## Homo sapiens BRIX1 – Ribosome biogenesis protein BRX1 homolog (entries 1 to 280 of 841)

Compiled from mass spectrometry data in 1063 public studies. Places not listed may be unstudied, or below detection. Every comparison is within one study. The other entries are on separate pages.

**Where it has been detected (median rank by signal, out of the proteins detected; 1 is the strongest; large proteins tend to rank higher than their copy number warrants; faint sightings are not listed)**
CHP-212 cells: #100 of 1900 (1 study)
NLF cells: #150 of 3600 (1 study)
NBL-S cells: #190 of 3900 (1 study)
VL-17A cells: #300 of 6100 (1 study)
LM3 cells: #320 of 5300 (1 study)
HMC3 cells: #430 of 8100 (2 studies, 340 to 510)
D283 Med cells: #480 of 9600 (1 study)
KYSE-270 cells: #460 of 8300 (1 study)
PSN1 cells: #490 of 8900 (1 study)
TIG-3 cells: #430 of 6700 (1 study)
OV231 cells: #490 of 7200 (1 study)
1321N1 cells: #620 of 11000 (1 study)
BxPC-3 cells: #360 of 3300 (3 studies, 360 to 870)
SK-MEL-239 cells: #460 of 4700 (1 study)
LS180 cells: #710 of 11000 (1 study)
T-REx-293 cells: #600 of 7100 (2 studies, 500 to 690)
RCC4 cells: #570 of 6300 (1 study)
H4 cells: #520 of 5100 (1 study)
NT2-D1 cells: #510 of 5000 (1 study)
vertebra bone marrow: #540 of 5400 (1 study)
HUVEC-CS cells: #570 of 5900 (1 study)
PLB-985 cells: #570 of 5900 (1 study)
cultured cancer cells: #680 of 8300 (1 study)
293T cells (Homo sapiens with Severe acute respiratory syndrome coronavirus 2): #660 of 7600 (1 study)
143B cells: #520 of 4500 (1 study)
Flp-In 293 cells: #680 of 7700 (1 study)
MelJuSo cells: #570 of 5000 (2 studies, 500 to 630)
GAMG cells: #670 of 7000 (2 studies, 620 to 720)
293T cells: #600 of 5400 (2 studies, 550 to 660)
Panc 10.05 cells: #620 of 5500 (1 study)
tumor pericytes: #630 of 5600 (1 study)
H460 cells: #590 of 4800 (2 studies, 470 to 700)
fibroblasts (Homo sapiens with Human betaherpesvirus 5): #710 of 6900 (1 study)
iPSC-derived cardiac cells: #710 of 6800 (1 study)
QBI-293 cells: #730 of 7000 (1 study)
NCI-H929 cells: #800 of 8500 (1 study)
HMy2.C1R cells: #770 of 7700 (1 study)
SK-N-BE(2)-C cells: #600 of 4700 (1 study)
A549 cells (Homo sapiens with Human adenovirus C serotype 5): #670 of 5600 (1 study)
OMM2.3 cells: #510 of 3300 (1 study)
OVCAR-8 cells: #700 of 6000 (3 studies, 660 to 1100)
JJN-3 cells: #830 of 8400 (1 study)
SK-MEL-147 cells: #810 of 8000 (1 study)
NCI-H23 cells: #670 of 5400 (2 studies, 630 to 720)
SK-N-BE(2) cells (Homo sapiens with Human alphaherpesvirus 3): #680 of 5600 (1 study)
pluripotent stem cells: #690 of 5600 (1 study)
H1944 cells: #480 of 2700 (1 study)
pancreatic cancer cells: #750 of 6300 (3 studies, 480 to 990)
prostate tumor orthograft (Homo sapiens with Mus musculus): #520 of 3000 (1 study)
A431/CCKBR cells: #570 of 3500 (1 study)
OV81.2 cells: #820 of 7200 (1 study)
CuFi-5 cells: #590 of 3700 (1 study)
HEK293 cells: #750 of 5900 (48 studies, middle half 560 to 1100)
Flp-In T-REx 293 cells: #890 of 8300 (1 study)
OECM-1 cells: #810 of 6700 (1 study)
skin tumor: #800 of 6500 (1 study)
KM12 cells: #740 of 5500 (2 studies, 700 to 780)
A375 cells: #750 of 5600 (14 studies, middle half 530 to 1200)
HPNE cells: #700 of 4900 (1 study)
K562 cells: #780 of 5900 (23 studies, middle half 700 to 1300)
SU.86.86 cells: #900 of 7900 (1 study)
N/TERT-1 keratinocytes: #840 of 6900 (1 study)
VCaP cells: #810 of 6300 (2 studies, 670 to 950)
RD cells (Homo sapiens with Enterovirus A71): #520 of 2600 (1 study)
low-grade serous ovarian cancer cells: #600 of 3400 (1 study)
BE(2)-C cells: #760 of 5400 (2 studies, 460 to 1100)
Huh7 xenograft tumor (Homo sapiens with Mus musculus): #680 of 4400 (1 study)
prostate cancer cells: #950 of 8400 (2 studies, 820 to 1100)
NCI-H1568 cells: #880 of 7200 (1 study)
SUM159PT cells: #780 of 5600 (6 studies, 320 to 1100)
HSC-6 cells: #600 of 3200 (1 study)
MDA-MB-231-LM2 cells: #790 of 5600 (1 study)
patient-derived tumoroids: #860 of 6600 (1 study)
pelvis bone marrow: #780 of 5500 (1 study)
KG-1 cells: #820 of 6000 (1 study)
MEG-01 cells: #910 of 7300 (2 studies, 530 to 1300)
ACH-3P cells: #540 of 2600 (1 study)
A431 cells: #950 of 7900 (3 studies, 350 to 1700)
BPH1 cells: #430 of 1600 (1 study)
OE33 cells: #740 of 4600 (2 studies, 730 to 740)
RH36 cells: #710 of 4300 (1 study)
Expi293F cells: #640 of 3400 (1 study)
SEM cells: #1000 of 8100 (1 study)
KM12SM cells: #910 of 6700 (1 study)
Huh7 cells: #940 of 7000 (12 studies, middle half 730 to 1100)
SK-BR-3 cells: #840 of 5600 (3 studies, 660 to 860)
HEK293 Flp-In cells: #1000 of 8400 (1 study)
NCI-H660 cells: #1100 of 9500 (1 study)
A375R cells: #860 of 5600 (1 study)
HEK293T cells: #840 of 5400 (44 studies, middle half 600 to 1600)
THP-1 cells (Homo sapiens with Semliki Forest virus): #810 of 4900 (1 study)
RD cells: #1000 of 7700 (2 studies, 780 to 1300)
urothelial tumoroids: #730 of 3800 (1 study)
HCT116 cells: #860 of 5300 (33 studies, middle half 740 to 1200)
BLM cells: #1000 of 7700 (1 study)
Merkel cell carcinoma xenograft tumor (Homo sapiens with Mus musculus): #1200 of 11000 (1 study)
HAP1 cells: #990 of 7000 (12 studies, middle half 870 to 1100)
MIA PaCa-2 cells: #850 of 5200 (12 studies, middle half 640 to 1200)
NCI-H2030 cells: #890 of 5600 (2 studies, 430 to 1400)
RC-K8 cells: #1100 of 7800 (1 study)
SK-MEL-28 cells: #1000 of 7000 (2 studies, 800 to 1200)
HEL92.1.7 cells: #920 of 5800 (1 study)
SCC-25 cells: #690 of 3300 (1 study)
PEO1 cells: #960 of 6300 (1 study)
Calu-3 cells: #1000 of 7400 (2 studies, 730 to 1400)
A549 cells (Homo sapiens with Influenza A virus): #1000 of 7100 (4 studies, 950 to 3500)
trophectoderm-like cells: #1100 of 8600 (1 study)
RS4;11 cells: #930 of 5800 (1 study)
SD-1 cells: #930 of 5700 (1 study)
MKN cells: #580 of 2200 (1 study)
EGI-1 cells: #940 of 5800 (1 study)
C-28/I2 cells: #760 of 3800 (1 study)
JeKo-1 cells: #920 of 5500 (1 study)
Patu-T cells: #650 of 2800 (1 study)
H1688 cells: #580 of 2200 (1 study)
1BR3-hTERT cells: #1100 of 7400 (1 study)
fibroblasts: #1000 of 6800 (5 studies, 800 to 3000)
UT-7 cells: #960 of 5900 (1 study)
iPSC-derived myoblasts: #960 of 5700 (1 study)
urothelial tumor cells: #780 of 3700 (1 study)
SKM-1 cells: #1000 of 6000 (1 study)
HT-29 cells: #1100 of 7100 (6 studies, 250 to 1800)
SIG-M5 cells: #990 of 5800 (1 study)
cultured breast cell line: #1100 of 6900 (1 study)
epithelial cells: #690 of 2900 (1 study)
SCaBER cells: #950 of 5400 (1 study)
LNCaP-abl cells: #560 of 1900 (1 study)
MO3.13 cells: #640 of 2400 (2 studies, 600 to 680)
Hep3B2.1-7 cells: #1100 of 6600 (1 study)
induced pluripotent stem cells: #1100 of 7200 (19 studies, middle half 860 to 1700)
A549-ACE2 cells (Homo sapiens with Severe acute respiratory syndrome-related coronavirus): #990 of 5700 (1 study)
HepAD38 cells: #870 of 4400 (1 study)
HCT-15 cells: #960 of 5400 (1 study)
blastocyst: #1000 of 5800 (1 study)
WM-266-4 cells: #650 of 2500 (1 study)
triple-negative breast cancer cells: #630 of 2300 (1 study)
gastric cancer cell lines: #1100 of 7500 (1 study)
MD55A3 cells: #1200 of 7700 (1 study)
SW620 cells: #950 of 5000 (6 studies, 690 to 1100)
MDA-MB-468 cells: #1000 of 5600 (5 studies, 750 to 1400)
SKOV3-IP1 cells: #1100 of 6300 (1 study)
A549-hACE2 cells (Homo sapiens with Severe acute respiratory syndrome coronavirus 2): #1100 of 6700 (1 study)
COR-L24 cells: #1300 of 8500 (1 study)
LS174T cells: #940 of 4700 (2 studies, 900 to 980)
NALM-6 cells: #1200 of 8100 (1 study)
H1299 cells: #1100 of 5900 (2 studies, 1000 to 1100)
neural progenitor cells: #1200 of 7300 (3 studies, 1100 to 1300)
Calu-3 cells (Homo sapiens with Severe acute respiratory syndrome coronavirus 2): #1200 of 7400 (4 studies, 740 to 1500)
MM6 cells: #1100 of 5900 (1 study)
Ewing sarcoma cells: #1200 of 7300 (1 study)
SNU-423 cells: #1100 of 6600 (1 study)
451Lu cells: #880 of 4000 (1 study)
KG-1a cells: #1100 of 6000 (1 study)
cancer cell lines: #1200 of 6900 (2 studies, 770 to 1600)
KM12C cells: #1200 of 6800 (1 study)
SNU-C5 cells (Homo sapiens with Escherichia coli): #1300 of 9100 (1 study)
LP-1 cells: #1300 of 8100 (1 study)
HT-1080 cells: #1000 of 5000 (5 studies, 830 to 1200)
IMR-90 cells: #1200 of 7500 (1 study)
SW1463 cells: #1300 of 8600 (1 study)
SK-HEP-1 cells: #860 of 3600 (1 study)
A549-ACE2 cells: #1100 of 5700 (3 studies, 810 to 3200)
NCH82 cells: #730 of 2600 (1 study)
U2OS cells: #980 of 4700 (19 studies, middle half 840 to 1800)
DAOY cells: #1100 of 5900 (2 studies, 850 to 1400)
A549-ACE2 cells (Homo sapiens with Severe acute respiratory syndrome coronavirus 2): #1100 of 5700 (3 studies, 860 to 3100)
OCI-Ly1 cells: #1300 of 7900 (1 study)
H1792 cells: #780 of 2900 (1 study)
DLD-1 cells: #900 of 3800 (9 studies, middle half 780 to 960)
PNT1A cells: #1100 of 5300 (1 study)
MDA-MB-435 cells: #660 of 2000 (1 study)
glioma stem cells: #1200 of 7000 (3 studies, 1000 to 2700)
SW48 cells: #860 of 3400 (1 study)
GP2d cells: #1200 of 6200 (1 study)
Caki-2 cells: #850 of 3300 (1 study)
A549-hACE2 cells: #1200 of 6700 (1 study)
Huh7 cells (Homo sapiens with Severe acute respiratory syndrome coronavirus 2): #1100 of 5900 (2 studies, 710 to 1600)
SeAx cells: #880 of 3500 (1 study)
JSQ-3 cells: #860 of 3300 (1 study)
OVCAR-3 cells: #1300 of 7300 (3 studies, 620 to 1600)
N/TERT keratinocytes: #1000 of 4700 (1 study)
HepG2 cells: #1200 of 6400 (18 studies, middle half 980 to 1500)
HL-60 cells: #1000 of 4600 (6 studies, 760 to 1200)
ACHN cells: #890 of 3400 (1 study)
PC-3 cells: #1200 of 6400 (9 studies, middle half 1100 to 1600)
ME-1 cells: #1200 of 5800 (1 study)
NCI-H1975 cells: #1100 of 5500 (2 studies, 950 to 1300)
ML-2 cells: #1200 of 5800 (1 study)
SW480 cells: #1200 of 6500 (9 studies, middle half 1200 to 1300)
kidney organoids: #1000 of 4200 (1 study)
Jurkat cells: #1200 of 6200 (17 studies, middle half 880 to 1600)
NB4 cells: #1100 of 4900 (2 studies, 950 to 1200)
MDA-MB-231 cells: #1000 of 4500 (35 studies, middle half 790 to 1500)
ECRF24 cells: #900 of 3300 (1 study)
LPS141 cells: #1300 of 6600 (1 study)
DU145 cells: #1200 of 6200 (2 studies, 1000 to 1400)
Ramos cells: #1000 of 4500 (5 studies, 580 to 1400)
RKO cells: #1100 of 5200 (9 studies, middle half 720 to 1400)
HSMM-C3 cells: #1000 of 4100 (1 study)
stem cell-derived cerebral organoids: #1200 of 5600 (1 study)
A549 cells: #1200 of 6200 (27 studies, middle half 1000 to 1800)
PL-21 cells: #1200 of 5700 (1 study)
Huh7 cells (Homo sapiens with Zika virus): #670 of 1800 (1 study)
LS1034 cells: #1400 of 7900 (1 study)
PL45 cells: #790 of 2500 (1 study)
Huh7 cells (Homo sapiens with MERS coronavirus): #1300 of 6900 (1 study)
Panc-1 cells: #1200 of 5900 (7 studies, 580 to 1800)
PC-3 and PC-3M cells: #810 of 2600 (1 study)
SNU-C5 cells: #1400 of 8000 (1 study)
lentoid bodies: #1500 of 8700 (1 study)
fibroblasts (Homo sapiens with human cytomegalovirus): #1300 of 6600 (1 study)
HaCaT cells: #1000 of 3900 (7 studies, 490 to 1800)
Caki-1 cells: #770 of 2300 (2 studies, 730 to 820)
SH-SY5Y cells: #1400 of 7500 (13 studies, middle half 1200 to 1700)
Burkitt lymphoma tumor: #1100 of 4900 (1 study)
Kasumi-1 cells: #1200 of 5200 (2 studies, 790 to 1500)
AC16 cells (Homo sapiens with Severe acute respiratory syndrome coronavirus 2): #1100 of 4400 (1 study)
U937 cells: #1200 of 5400 (6 studies, 1100 to 1400)
A549 cells (Homo sapiens with Influenza B virus): #1200 of 5300 (1 study)
HBEC3-KT cells: #1100 of 4600 (1 study)
cytotrophoblast progenitor cells: #880 of 2900 (1 study)
Mono-Mac-6 cells: #1300 of 6000 (1 study)
HPAC cells: #800 of 2400 (3 studies, 520 to 1200)
CD4+ T cells: #1400 of 7700 (3 studies, 560 to 3000)
HFFF-TERT fibroblasts (Homo sapiens with human cytomegalovirus): #1300 of 5800 (1 study)
liver sinusoidal endothelial cells: #1400 of 6800 (1 study)
T-ALL cells: #1200 of 4800 (2 studies, 800 to 1500)
umbilical vein endothelial cells: #1200 of 5400 (5 studies, 760 to 2700)
activated CD4+ T cells: #980 of 3400 (1 study)
LUHMES cells: #1100 of 4700 (2 studies, 1100 to 1200)
LNCaP cells: #1300 of 6000 (7 studies, 370 to 2000)
hESC-derived organoids: #1400 of 7200 (1 study)
peripheral blood AML blasts: #1200 of 5500 (1 study)
valve interstitial cells: #1500 of 7600 (1 study)
MOLM-13 cells: #1200 of 4800 (4 studies, 860 to 1400)
MEL202 R625G-DEG cells: #1500 of 7900 (1 study)
choroid plexus organoids: #1300 of 6300 (1 study)
imBMEP-A cells: #1000 of 3500 (1 study)
EOL-1 cells: #1300 of 5900 (1 study)
A2780 cells: #1500 of 7300 (3 studies, 1400 to 3400)
intracellular in epithelial cells (Pseudomonas aeruginosa with Homo sapiens): #1100 of 4200 (1 study)
embryonic stem cells: #1400 of 7100 (6 studies, 580 to 2500)
OMM2.5 cells: #990 of 3400 (1 study)
H441 cells: #1500 of 7600 (3 studies, 860 to 1900)
esophagus: #1300 of 5800 (3 studies, 830 to 4100)
OCI-AML5 cells: #1300 of 5900 (1 study)
786-O cells: #810 of 2200 (1 study)
induced regulatory T cells: #1000 of 3500 (1 study)
HFF-1 cells (Homo sapiens with Human betaherpesvirus 5): #1200 of 5100 (1 study)
2102Ep cells: #990 of 3200 (1 study)
T24 cells: #1300 of 5700 (3 studies, 1200 to 1400)
AGS cells: #1300 of 5300 (3 studies, 1200 to 1600)
OCI-AML2 cells: #1300 of 5200 (2 studies)
HPB-ALL cells: #1000 of 3200 (1 study)
SUP-T1 cells: #980 of 3100 (1 study)
naive T cells: #1300 of 5400 (1 study)
acute myeloid leukemia cells: #1200 of 4300 (1 study)
Caco-2 cells: #1300 of 5200 (5 studies, 670 to 2600)
OCI-AML3 cells: #1200 of 4300 (3 studies, 850 to 1600)
WPMY-1 cells: #980 of 3100 (1 study)
HEL cells: #1300 of 5500 (1 study)
NCI-H838 cells: #1000 of 3100 (1 study)
A-498 cells: #1300 of 5300 (2 studies, 870 to 1700)
MCF10A cells: #1200 of 4500 (10 studies, middle half 980 to 1400)
AsPC-1 cells: #1100 of 4000 (3 studies, 960 to 1500)
organotypic epidermis: #1500 of 6700 (1 study)
U-87 MG cells: #1300 of 5200 (4 studies, 780 to 1800)
SQ20B cells: #1000 of 3200 (1 study)
NCI-H1650 cells: #1100 of 3300 (1 study)
MOLT-16 cells: #1100 of 3400 (1 study)
mobilized peripheral blood CD34+ cells: #1700 of 8300 (1 study)
SK-N-BE(2) cells: #1500 of 6600 (2 studies, 710 to 2300)
A673 cells: #1400 of 5900 (2 studies, 790 to 2100)
U1 cells (Homo sapiens with Human immunodeficiency virus 1): #1500 of 6400 (1 study)
colon cancer cells: #1500 of 6100 (1 study)
neuroblastoma cells: #970 of 2700 (2 studies, 560 to 1400)
ChiPS4 cells: #1200 of 3900 (1 study)
H226 cells: #1100 of 3100 (1 study)
proximal tubular epithelial cells: #1500 of 6400 (1 study)
P12-ICHIKAWA cells: #1100 of 3300 (1 study)